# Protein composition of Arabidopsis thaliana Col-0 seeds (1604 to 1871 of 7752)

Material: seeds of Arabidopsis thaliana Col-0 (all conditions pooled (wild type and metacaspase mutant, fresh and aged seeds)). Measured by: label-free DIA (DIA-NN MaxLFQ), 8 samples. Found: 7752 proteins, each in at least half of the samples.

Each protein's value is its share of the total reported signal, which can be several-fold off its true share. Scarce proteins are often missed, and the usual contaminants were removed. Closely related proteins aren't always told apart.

| gene | protein id | protein name | abundance (ppm) | found in |
| --- | --- | --- | --- | --- |
| UBC30 | Q9FKT3 | Ubiquitin-conjugating enzyme E2 30 | 48 | 8/8 |
| VHA-D | Q9XGM1 | V-type proton ATPase subunit D | 48 | 8/8 |
| B''ALPHA | Q9XGR4 | Serine/threonine protein phosphatase 2A regulatory subunit B''alpha | 48 | 8/8 |
| RH8 | Q8RXK6 | DEAD-box ATP-dependent RNA helicase 8 | 48 | 8/8 |
| At3g04830 | Q93WC8 | ER membrane protein complex subunit 2 | 48 | 8/8 |
| SCPL7 | Q9SQX6 | Serine carboxypeptidase-like 7 | 48 | 8/8 |
| At1g09870 | Q941B2 | Multiple inositol polyphosphate phosphatase 1 | 48 | 8/8 |
| RPL19A | Q9SRX2 | Large ribosomal subunit protein eL19x | 48 | 8/8 |
| At5g20060 | Q8L9X1 | Alpha/beta-Hydrolases superfamily protein | 48 | 8/8 |
| PRF2 | Q42418 | Profilin-2 | 48 | 8/8 |
| RRP44A | Q9SHL7 | Exosome complex exonuclease RRP44 homolog A | 48 | 8/8 |
| CARA | Q9LVW7 | Carbamoyl phosphate synthase small chain, chloroplastic | 48 | 8/8 |
| GLU2 | Q9T0P4 | Ferredoxin-dependent glutamate synthase 2, chloroplastic | 48 | 8/8 |
| RPL5 | O04603 | Large ribosomal subunit protein uL5c | 48 | 8/8 |
| FLA7 | Q9SJ81 | Fasciclin-like arabinogalactan protein 7 | 48 | 8/8 |
| PRP8A | Q9SSD2 | Pre-mRNA-processing-splicing factor 8A | 48 | 8/8 |
| LEA6 | Q39138 | Late embryogenesis abundant protein 6 | 48 | 8/8 |
| AMY1 | Q8VZ56 | Alpha-amylase 1 | 48 | 8/8 |
| PME31 | Q9LVQ0 | Pectinesterase 31 | 48 | 8/8 |
| HISN1B | Q8GSJ1 | ATP phosphoribosyltransferase 2, chloroplastic | 48 | 8/8 |
| UBA2 | P92974 | Ubiquitin-activating enzyme E1 2 | 48 | 8/8 |
| CXE8 | O64640 | Probable carboxylesterase 8 | 48 | 8/8 |
| At1g48610 | Q94AD1 | Putative DNA-binding protein At1g48610 | 47 | 8/8 |
| DEGP1 | O22609 | Protease Do-like 1, chloroplastic | 47 | 8/8 |
| ARGAH1 | P46637 | Arginase 1, mitochondrial | 47 | 8/8 |
| At1g72550 | Q9SGE9 | Phenylalanine--tRNA ligase beta subunit, cytoplasmic | 47 | 8/8 |
| At1g52510 | Q8VZ57 | Alpha/beta-Hydrolases superfamily protein | 47 | 8/8 |
| At5g45660 | Q0WPS6 | Adenine phosphoribosyltransferase | 47 | 8/8 |
| At2g38465 | Q8S8P4 | Expressed protein | 47 | 8/8 |
| VHA-C3 | A0A1P8B937 | V-type proton ATPase proteolipid subunit | 47 | 8/8 |
| TOM2A | Q9C5W7 | Tobamovirus multiplication protein 2A | 47 | 8/8 |
| GULLO2 | Q6NQ66 | L-gulonolactone oxidase 2 | 47 | 8/8 |
| OEP61 | B7ZWR6 | Outer envelope protein 61 | 47 | 8/8 |
| PDIL5-2 | Q94F09 | Protein disulfide-isomerase 5-2 | 47 | 8/8 |
| SBT2.1 | Q9SA75 | Subtilisin-like protease SBT2.1 | 47 | 8/8 |
| AIG2B | Q9MBH2 | Protein AIG2 B | 47 | 8/8 |
| AT3G23760.1 | Q8L9Q7 | Transferring glycosyl group transferase | 47 | 8/8 |
| At1g72165/T9N14_2 | Q8GWC7 | MICOS complex subunit, putative (DUF543) | 47 | 8/8 |
| PRP39-1 | Q93ZR3 | Pre-mRNA-processing factor 39-1 | 47 | 8/8 |
| TPS5 | O23617 | Alpha,alpha-trehalose-phosphate synthase [UDP-forming] 5 | 47 | 8/8 |
| RABE1C | P28186 | Ras-related protein RABE1c | 47 | 8/8 |
| CHC1 | Q0WNJ6 | Clathrin heavy chain 1 | 47 | 8/8 |
| TRX4 | Q39239 | Thioredoxin H4 | 47 | 8/8 |
| SBP2 | Q93WN0 | Selenium-binding protein 2 | 47 | 8/8 |
| At2g32520 | A0A1P8AZN3 | Alpha/beta-Hydrolases superfamily protein | 47 | 8/8 |
| GSTU17 | Q9FUS8 | Glutathione S-transferase U17 | 47 | 8/8 |
| UGE3 | Q8LDN8 | Bifunctional UDP-glucose 4-epimerase and UDP-xylose 4-epimerase 3 | 47 | 8/8 |
| GLT1 | Q9LV03 | Glutamate synthase 1 [NADH], chloroplastic | 47 | 8/8 |
| ND1 | P92558 | NADH-ubiquinone oxidoreductase chain 1 | 46 | 8/8 |
| TOM20-2 | P82873 | Mitochondrial import receptor subunit TOM20-2 | 46 | 8/8 |
| At5g47190 | Q8RXX5 | Large ribosomal subunit protein bL19cy | 46 | 8/8 |
| At3g07030 | A0A1I9LSB9 | Alba DNA/RNA-binding protein | 46 | 8/8 |
| EIF4B2 | Q9SAD7 | Eukaryotic translation initiation factor 4B2 | 46 | 8/8 |
| PAT | Q9SIE1 | Bifunctional aspartate aminotransferase and glutamate/aspartate-prephenate aminotransferase | 46 | 8/8 |
| clpP1 | P56772 | Chloroplastic ATP-dependent Clp protease proteolytic subunit 1 | 46 | 8/8 |
| F13G24.260 | Q9SD78 | Furry | 46 | 8/8 |
| CLPT2 | Q8GW78 | ATP-dependent Clp protease ATP-binding subunit CLPT2, chloroplastic | 46 | 8/8 |
| CSN1 | P45432 | COP9 signalosome complex subunit 1 | 46 | 8/8 |
| GEBP | Q9ASZ1 | GLABROUS1 enhancer-binding protein | 46 | 8/8 |
| PSBO1 | P23321 | Oxygen-evolving enhancer protein 1-1, chloroplastic | 46 | 8/8 |
| At3g06035 | Q84MC0 | Uncharacterized GPI-anchored protein At3g06035 | 46 | 8/8 |
| P5CSB | P54888 | Delta-1-pyrroline-5-carboxylate synthase B | 46 | 8/8 |
| GSDA | Q94BU8 | Guanosine deaminase | 46 | 8/8 |
| FER4 | Q9S756 | Ferritin-4, chloroplastic | 46 | 8/8 |
| DHS2 | Q00218 | Phospho-2-dehydro-3-deoxyheptonate aldolase 2, chloroplastic | 46 | 8/8 |
| T22E16.90 | Q9M2T6 | glucan endo-1,3-beta-D-glucosidase | 46 | 8/8 |
| RPS10A | Q9SW09 | Small ribosomal subunit protein eS10z | 46 | 8/8 |
| SYT5 | Q8L706 | Synaptotagmin-5 | 46 | 8/8 |
| CYB | Q9FVU0 | Transmembrane emp24 domain-containing protein p24delta4 | 46 | 8/8 |
| AGT1 | Q56YA5 | Serine--glyoxylate aminotransferase | 46 | 8/8 |
| TMN8 | F4KIB2 | Transmembrane 9 superfamily member 8 | 46 | 8/8 |
| TRX5 | Q39241 | Thioredoxin H5 | 45 | 8/8 |
| rps7-A | P61841 | Small ribosomal subunit protein uS7cz/uS7cy | 45 | 8/8 |
| TAT | Q9LVY1 | Tyrosine aminotransferase | 45 | 8/8 |
| RPS17 | P16180 | Small ribosomal subunit protein uS17c | 45 | 8/8 |
| PIN1 | Q9SL42 | Peptidyl-prolyl cis-trans isomerase Pin1 | 45 | 8/8 |
| RPL9 | P25864 | Large ribosomal subunit protein bL9c | 45 | 8/8 |
| OST1B | Q9ZUA0 | Dolichyl-diphosphooligosaccharide--protein glycosyltransferase subunit 1B | 45 | 8/8 |
| At1g57770 | Q9FVR9 | FAD/NAD(P)-binding oxidoreductase family protein | 45 | 8/8 |
| PRA1F2 | Q9C889 | PRA1 family protein F2 | 45 | 8/8 |
| MPK6 | Q39026 | Mitogen-activated protein kinase 6 | 45 | 8/8 |
| OOP | Q94AM1 | Organellar oligopeptidase A, chloroplastic/mitochondrial | 45 | 8/8 |
| At3g03920 | Q8VZT0 | Putative H/ACA ribonucleoprotein complex subunit 1-like protein 1 | 45 | 8/8 |
| GPX1 | P52032 | Phospholipid hydroperoxide glutathione peroxidase 1, chloroplastic | 45 | 8/8 |
| SWIB6 | Q93W30 | Expressed protein | 45 | 8/8 |
| GRF7 | Q96300 | 14-3-3-like protein GF14 nu | 45 | 8/8 |
| MRH10.6 | F4K7E0 | Nuclear transport factor 2 (NTF2) family protein with RNA binding (RRM-RBD-RNP motifs) domain-containing protein | 45 | 8/8 |
| SPPA | Q9C9C0 | Serine protease SPPA, chloroplastic | 45 | 8/8 |
| RS2Z33 | Q8VYA5 | Serine/arginine-rich splicing factor RS2Z33 | 45 | 8/8 |
| PUR5 | Q05728 | Phosphoribosylformylglycinamidine cyclo-ligase, chloroplastic | 45 | 8/8 |
| PSL5 | Q9FN05 | Probable glucan 1,3-alpha-glucosidase | 45 | 8/8 |
| PCNA2 | Q9ZW35 | Proliferating cell nuclear antigen 2 | 45 | 8/8 |
| CSP4 | Q38896 | Cold shock domain-containing protein 4 | 45 | 8/8 |
| VRN1 | Q8L3W1 | B3 domain-containing transcription factor VRN1 | 45 | 8/8 |
| At4g23500 | O81746 | Pectin lyase-like superfamily protein | 45 | 8/8 |
| At3g02710 | A3KPF3 | ARM repeat superfamily protein | 45 | 8/8 |
| ACLA-1 | Q9SGY2 | ATP-citrate synthase alpha chain protein 1 | 45 | 8/8 |
| GSTU4 | Q9ZW27 | Glutathione S-transferase U4 | 45 | 8/8 |
| PAP29 | Q9FMK9 | Probable inactive purple acid phosphatase 29 | 45 | 8/8 |
| GC6 | B0F9L4 | Golgin candidate 6 | 45 | 8/8 |
| GASA3 | P46687 | Gibberellin-regulated protein 3 | 45 | 8/8 |
| STR2 | Q24JL3 | Thiosulfate/3-mercaptopyruvate sulfurtransferase 2 | 44 | 8/8 |
| RPL4 | O50061 | Large ribosomal subunit protein uL4c | 44 | 8/8 |
| At5g15910 | Q949S7 | NAD(P)-binding Rossmann-fold superfamily protein | 44 | 8/8 |
| BSL2 | Q9SJF0 | Serine/threonine-protein phosphatase BSL2 | 44 | 8/8 |
| At3g13860 | Q93ZM7 | Chaperonin CPN60-like 2, mitochondrial | 44 | 8/8 |
| PPD5 | P82715 | PsbP domain-containing protein 5, chloroplastic | 44 | 8/8 |
| CYC1-1 | Q9LK29 | Cytochrome c1 1, heme protein, mitochondrial | 44 | 8/8 |
| KAT5 | Q570C8 | 3-ketoacyl-CoA thiolase 5, peroxisomal | 44 | 8/8 |
| ARA1 | O23461 | L-arabinokinase | 44 | 8/8 |
| F22O6_120 | Q9SVD1 | At3g52500 | 44 | 8/8 |
| PER17 | Q9SJZ2 | Peroxidase 17 | 44 | 8/8 |
| PURA1 | Q9SKZ1 | Transcription factor Pur-alpha 1 | 44 | 8/8 |
| At3g03320 | Q9SRN6 | At3g03320 | 44 | 8/8 |
| HSD6 | Q9LUE4 | 11-beta-hydroxysteroid dehydrogenase-like 6 | 44 | 8/8 |
| At1g55160 | B3H4C4 | WAS/WASL-interacting family protein | 44 | 8/8 |
| CYP94D2 | Q9LXX7 | Cytochrome P450, family 94, subfamily D, polypeptide 2 | 44 | 8/8 |
| CSN3 | Q8W575 | COP9 signalosome complex subunit 3 | 44 | 8/8 |
| VPS29 | Q9STT2 | Vacuolar protein sorting-associated protein 29 | 44 | 8/8 |
| DHAR3 | Q8LE52 | Glutathione S-transferase DHAR3, chloroplastic | 44 | 8/8 |
| THFS | Q9SPK5 | Formate--tetrahydrofolate ligase | 44 | 8/8 |
| UXS2 | Q9LZI2 | UDP-glucuronic acid decarboxylase 2 | 44 | 8/8 |
| TOL1 | Q9LFL3 | TOM1-like protein 1 | 44 | 8/8 |
| CRT2 | Q38858 | Calreticulin-2 | 44 | 8/8 |
| BIG5 | F4IXW2 | Brefeldin A-inhibited guanine nucleotide-exchange protein 5 | 44 | 8/8 |
| At1g33590 | A0A1P8AWX3 | Leucine-rich repeat (LRR) family protein | 44 | 8/8 |
| rps18 | P56807 | Small ribosomal subunit protein bS18c | 44 | 8/8 |
| SHM1 | Q9SZJ5 | Serine hydroxymethyltransferase 1, mitochondrial | 44 | 8/8 |
| PHB6 | Q9SIL6 | Prohibitin-6, mitochondrial | 44 | 8/8 |
| MSBP2 | Q9M2Z4 | Membrane steroid-binding protein 2 | 43 | 8/8 |
| MDA7.16 | Q9FKT7 | Glycine-rich protein / oleosin | 43 | 8/8 |
| IPP1 | Q38929 | Isopentenyl-diphosphate Delta-isomerase I, chloroplastic | 43 | 8/8 |
| SDR5 | F4J300 | Short-chain dehydrogenase reductase 5 | 43 | 8/8 |
| SHM3 | Q94JQ3 | Serine hydroxymethyltransferase 3, chloroplastic | 43 | 8/8 |
| At1g21900 | Q8RWM6 | Transmembrane emp24 domain-containing protein p24delta5 | 43 | 8/8 |
| 4CLL7 | Q9M0X9 | 4-coumarate--CoA ligase-like 7 | 43 | 8/8 |
| ACC1 | Q38970 | Acetyl-CoA carboxylase 1 | 43 | 8/8 |
| PHOS34 | Q8L4N1 | Universal stress protein PHOS34 | 43 | 8/8 |
| SLY1 | Q9SL48 | SEC1 family transport protein SLY1 | 43 | 8/8 |
| ChiC | O81862 | Class V chitinase | 43 | 8/8 |
| T20O10_140 | Q9LYB8 | At3g63040 | 43 | 8/8 |
| At4g08520 | Q8H1F4 | Coatomer subunit zeta-3 | 43 | 8/8 |
| SGT1B | Q9SUT5 | Protein SGT1 homolog B | 43 | 8/8 |
| EXO70A1 | Q9LZD3 | Exocyst complex component EXO70A1 | 43 | 8/8 |
| NAGK | Q9SCL7 | Acetylglutamate kinase, chloroplastic | 43 | 8/8 |
| ARP4 | Q84M92 | Actin-related protein 4 | 43 | 8/8 |
| KDSA2 | Q6NQL4 | 2-dehydro-3-deoxyphosphooctonate aldolase 2 | 43 | 8/8 |
| ABCF3 | Q8H0V6 | ABC transporter F family member 3 | 43 | 8/8 |
| NUDT14 | Q9SZ63 | Nudix hydrolase 14, chloroplastic | 43 | 8/8 |
| BETAC-AD | O81742 | Beta-adaptin-like protein C | 43 | 8/8 |
| MCCA | Q42523 | Methylcrotonoyl-CoA carboxylase subunit alpha, mitochondrial | 43 | 8/8 |
| At2g16595 | Q6AWS7 | Translocon-associated protein subunit alpha | 43 | 8/8 |
| HSK | Q8L7R2 | Homoserine kinase | 43 | 8/8 |
| ERDJ2A | Q0WT48 | DnaJ protein ERDJ2A | 43 | 8/8 |
| At4g13780 | Q9SVN5 | Methionine--tRNA ligase, cytoplasmic | 43 | 8/8 |
| F17O14.7 | Q9C9Z6 | AT3g08600/F17O14_7 | 43 | 8/8 |
| SUC4 | Q9FE59 | Sucrose transport protein SUC4 | 43 | 8/8 |
| GYRA | Q9CAF6 | DNA gyrase subunit A, chloroplastic/mitochondrial | 43 | 8/8 |
| ISE4 | Q9FJW0 | RuvB-like helicase | 43 | 8/8 |
| APUM5 | Q9LJX4 | Pumilio homolog 5 | 43 | 8/8 |
| At5g13360 | F4K2J2 | Auxin-responsive GH3 family protein | 42 | 8/8 |
| At3g57890 | Q940S9 | TBCC domain-containing protein 1 | 42 | 8/8 |
| DEK4 | F4K4Y5 | DEK domain-containing chromatin-associated protein 4 | 42 | 8/8 |
| UGT90A1 | Q9ZVX4 | UDP-glycosyltransferase 90A1 | 42 | 8/8 |
| AL4 | O81488 | PHD finger protein ALFIN-LIKE 4 | 42 | 8/8 |
| ABCB28 | Q8LPQ6 | ABC transporter B family member 28 | 42 | 8/8 |
| OST1A | Q9SFX3 | Dolichyl-diphosphooligosaccharide--protein glycosyltransferase subunit 1A | 42 | 8/8 |
| At3g02420 | Q9M898 | AT3g02420/F16B3_5 | 42 | 8/8 |
| COPT5 | Q93VM8 | Copper transporter 5 | 42 | 8/8 |
| GLIP6 | Q9C996 | GDSL esterase/lipase 6 | 42 | 8/8 |
| RPS5B | P51427 | Small ribosomal subunit protein uS7y | 42 | 7/8 |
| psaD1 | Q9S7H1 | Photosystem I reaction center subunit II-1, chloroplastic | 42 | 8/8 |
| PP2A1 | Q07099 | Serine/threonine-protein phosphatase PP2A-1 catalytic subunit | 42 | 8/8 |
| At5g66590 | Q9FJY1 | CAP (Cysteine-rich secretory proteins, Antigen 5, and Pathogenesis-related 1 protein) superfamily protein | 42 | 8/8 |
| At1g60730 | Q9ASZ9 | Probable aldo-keto reductase 5 | 42 | 8/8 |
| RABA2C | Q96283 | Ras-related protein RABA2c | 42 | 8/8 |
| rps19 | P56808 | Small ribosomal subunit protein uS19c | 42 | 8/8 |
| CPEFG | Q9SI75 | Elongation factor G, chloroplastic | 42 | 8/8 |
| HPR | Q9C9W5 | Glycerate dehydrogenase HPR, peroxisomal | 42 | 8/8 |
| At5g17530 | A0A1P8BGJ0 | phosphoglucomutase (alpha-D-glucose-1,6-bisphosphate-dependent) | 42 | 8/8 |
| At5g58090 | Q93Z08 | Glucan endo-1,3-beta-glucosidase 6 | 42 | 8/8 |
| DPE2 | Q8RXD9 | 4-alpha-glucanotransferase DPE2 | 42 | 8/8 |
| VHA-F | Q9ZQX4 | V-type proton ATPase subunit F | 42 | 8/8 |
| NDB2 | Q94BV7 | External alternative NAD(P)H-ubiquinone oxidoreductase B2, mitochondrial | 42 | 8/8 |
| VAMP714 | Q9FMR5 | Vesicle-associated membrane protein 714 | 42 | 8/8 |
| PRP19A | Q94BR4 | Pre-mRNA-processing factor 19 homolog 1 | 42 | 8/8 |
| T21B14.22 | Q9LHL8 | Calcium load-activated calcium channel | 42 | 8/8 |
| KJC1 | Q9C9P3 | ADP-glucose pyrophosphorylase family protein | 42 | 8/8 |
| SVB | Q9FXB0 | At1g56580/F25P12_18 | 42 | 8/8 |
| GLN2 | Q43127 | Glutamine synthetase, chloroplastic/mitochondrial | 41 | 8/8 |
| MJI6.21 | Q9LHK9 | Cofactor-independent phosphoglycerate mutase | 41 | 8/8 |
| SPDSYN2 | O48661 | Spermidine synthase 2 | 41 | 8/8 |
| CSP1 | O65639 | Cold shock protein 1 | 41 | 8/8 |
| CSN2 | Q8W207 | COP9 signalosome complex subunit 2 | 41 | 8/8 |
| At2g43590 | O24658 | Endochitinase At2g43590 | 41 | 8/8 |
| GAPCP1 | Q9SAJ6 | Glyceraldehyde-3-phosphate dehydrogenase GAPCP1, chloroplastic | 41 | 8/8 |
| GCL2 | Q8VZQ6 | LanC-like protein GCL2 | 41 | 8/8 |
| At4g36945 | F4JQJ7 | PLC-like phosphodiesterases superfamily protein | 41 | 8/8 |
| At3g13410 | Q93WB8 | 2-C-methyl-D-erythritol 4-phosphate cytidylyltransferase | 41 | 8/8 |
| GAMMACA1 | Q9FWR5 | Gamma carbonic anhydrase 1, mitochondrial | 41 | 8/8 |
| At5g64030 | Q8L7V3 | Probable methyltransferase PMT26 | 41 | 8/8 |
| At5g03810 | Q9FFN0 | GDSL esterase/lipase At5g03810 | 41 | 8/8 |
| At2g45640 | O64644 | Histone deacetylase complex subunit SAP18 | 41 | 8/8 |
| At1g55090 | Q9C723 | Glutamine-dependent NAD(+) synthetase | 41 | 8/8 |
| FRO1 | Q9FJW4 | NADH dehydrogenase [ubiquinone] iron-sulfur protein 4, mitochondrial | 41 | 8/8 |
| PAE11 | Q9FH82 | Pectin acetylesterase 11 | 41 | 8/8 |
| MOCS2 | O22827 | Molybdopterin synthase catalytic subunit | 41 | 8/8 |
| At1g69340 | Q94JV1 | Appr-1-p processing enzyme family protein | 41 | 8/8 |
| FER | Q9SCZ4 | Receptor-like protein kinase FERONIA | 41 | 8/8 |
| At3g03330 | Q8L7U0 | AT3g03330/T21P5_25 | 41 | 8/8 |
| PFK3 | Q94AA4 | ATP-dependent 6-phosphofructokinase 3 | 41 | 8/8 |
| MRO11.7 | Q9FF91 | GPI-anchored adhesin-like protein | 41 | 8/8 |
| AOC4 | Q93ZC5 | Allene oxide cyclase 4, chloroplastic | 41 | 8/8 |
| GSH2 | P46416 | Glutathione synthetase, chloroplastic | 41 | 8/8 |
| RBSK | A1A6H3 | Ribokinase | 41 | 8/8 |
| LYM1 | Q93ZH0 | LysM domain-containing GPI-anchored protein 1 | 41 | 8/8 |
| GLPK | Q9M8L4 | Glycerol kinase | 40 | 8/8 |
| ATPD | Q9SSS9 | ATP synthase subunit delta, chloroplastic | 40 | 8/8 |
| At4g29240 | A0A1P8B625 | Cell wall hydroxyproline-rich glycoprotein | 40 | 8/8 |
| NIC2 | Q9FMX7 | Nicotinamidase 2 | 40 | 8/8 |
| ALDH3H1 | Q70DU8 | Aldehyde dehydrogenase family 3 member H1 | 40 | 8/8 |
| At3g20790 | Q8RWP0 | NAD(P)-binding Rossmann-fold superfamily protein | 40 | 8/8 |
| HSA32 | Q8GWL1 | Protein HEAT-STRESS-ASSOCIATED 32 | 40 | 8/8 |
| RPL1 | Q9LY66 | Large ribosomal subunit protein uL1c | 40 | 8/8 |
| PAP10 | Q8W4F1 | Probable plastid-lipid-associated protein 10, chloroplastic | 40 | 8/8 |
| CSY2 | Q9LXS6 | Citrate synthase 2, peroxisomal | 40 | 8/8 |
| SYP22 | P93654 | Syntaxin-22 | 40 | 8/8 |
| At3g13560 | Q94CD8 | Glucan endo-1,3-beta-glucosidase 4 | 40 | 8/8 |
| HSP15.7 | Q9FHQ3 | 15.7 kDa heat shock protein, peroxisomal | 40 | 8/8 |
| FKBP15-1 | Q38935 | Peptidyl-prolyl cis-trans isomerase FKBP15-1 | 40 | 8/8 |
| At1g62020 | Q94A40 | Coatomer subunit alpha-1 | 40 | 8/8 |
| HIPP26 | Q9SZN7 | Heavy metal-associated isoprenylated plant protein 26 | 40 | 8/8 |
| APX3 | Q42564 | L-ascorbate peroxidase 3 | 40 | 8/8 |
| BRR2A | Q9SYP1 | DExH-box ATP-dependent RNA helicase DExH12 | 40 | 8/8 |
| UBC36 | Q9FZ48 | Ubiquitin-conjugating enzyme E2 36 | 40 | 8/8 |
| AHA4 | Q9SU58 | ATPase 4, plasma membrane-type | 40 | 8/8 |
| DOX1 | Q9SGH6 | Alpha-dioxygenase 1 | 40 | 8/8 |
| HXK2 | P93834 | Hexokinase-2 | 40 | 8/8 |
| ESM1 | Q9LJG3 | GDSL esterase/lipase ESM1 | 40 | 8/8 |
| RGGA | O23523 | RGG repeats nuclear RNA binding protein A | 40 | 8/8 |
| UCH2 | O04482 | Ubiquitin carboxyl-terminal hydrolase 2 | 40 | 8/8 |
| At2g20690 | Q9SKU8 | Riboflavin synthase | 40 | 8/8 |
| FATA | Q42561 | Oleoyl-acyl carrier protein thioesterase 1, chloroplastic | 40 | 8/8 |
| WIN2 | Q8RXV3 | Probable protein phosphatase 2C 59 | 40 | 8/8 |
| At1g10310 | Q9SY73 | NADPH-dependent pterin aldehyde reductase | 40 | 8/8 |
| CPN60B3 | C0Z361 | Chaperonin 60 subunit beta 3, chloroplastic | 40 | 8/8 |
| MES8 | O80475 | Methylesterase 8 | 40 | 8/8 |
| RAD52-1 | Q9FVV7 | DNA repair RAD52-like protein 1, mitochondrial | 40 | 8/8 |
| PDF2.2 | Q39182 | Defensin-like protein 2 | 40 | 8/8 |
| F3C22_160 | Q9LXI9 | Protein YIP | 40 | 8/8 |
| At1g47840 | Q9FZG4 | Hexokinase-like 1 protein | 40 | 8/8 |
| CYP97B3 | O23365 | Cytochrome P450 97B3, chloroplastic | 40 | 8/8 |
| OST3B | Q9SYB5 | Probable dolichyl-diphosphooligosaccharide--protein glycosyltransferase subunit 3B | 39 | 8/8 |
| At1g71790 | Q9M9G7 | F-actin-capping protein subunit beta | 39 | 8/8 |
| At4g26870 | Q8H104 | Aspartate--tRNA ligase 1, cytoplasmic | 39 | 8/8 |
| FPGS1 | F4K2A1 | Folylpolyglutamate synthase | 39 | 8/8 |
| BGLU23 | Q9SR37 | Beta-glucosidase 23 | 39 | 8/8 |
| At1g19320 | Q9LN66 | At1g19320 | 39 | 8/8 |
| P4H4 | Q8LAN3 | Probable prolyl 4-hydroxylase 4 | 39 | 8/8 |
| COQ5 | Q9LVC8 | 2-methoxy-6-polyprenyl-1,4-benzoquinol methylase, mitochondrial | 39 | 8/8 |
| RBGD2 | O22791 | Putative RNA-binding protein | 39 | 8/8 |
| FHY | Q84MD8 | Bifunctional riboflavin kinase/FMN phosphatase | 39 | 8/8 |
| At3g01130 | A0A1I9LP52 | ATP synthase E chain | 39 | 8/8 |
| SCPL42 | Q9FH05 | Serine carboxypeptidase-like 42 | 39 | 8/8 |
| UGD3 | Q9LF33 | UDP-glucose 6-dehydrogenase 3 | 39 | 8/8 |
| MDF20.5 | Q9FM77 | Isopentenyl-diphosphate delta-isomerase | 39 | 8/8 |
| UGT89B1 | Q9C9B0 | Flavonol 3-O-glucosyltransferase UGT89B1 | 39 | 8/8 |
| PDS5A | B6EUB3 | Sister chromatid cohesion protein PDS5 homolog A | 39 | 8/8 |